# Ser-Ile-Lys

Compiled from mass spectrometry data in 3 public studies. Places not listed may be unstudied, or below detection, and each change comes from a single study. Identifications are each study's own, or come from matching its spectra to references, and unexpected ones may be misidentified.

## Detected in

jejunum lumen (Homo sapiens) | 1 study
cecal contents (Mus musculus) | 1 study
cecal contents (Mus musculus with Eggerthella lenta) | 1 study
large intestine contents (Mus musculus) | 1 study
large intestine contents (Mus musculus with Eggerthella lenta) | 1 study
small intestine contents (Mus musculus) | 1 study
small intestine contents (Mus musculus with Eggerthella lenta) | 1 study
small intestine lumen (microbial community with Homo sapiens) | 1 study
stool (microbial community with Homo sapiens) | 1 study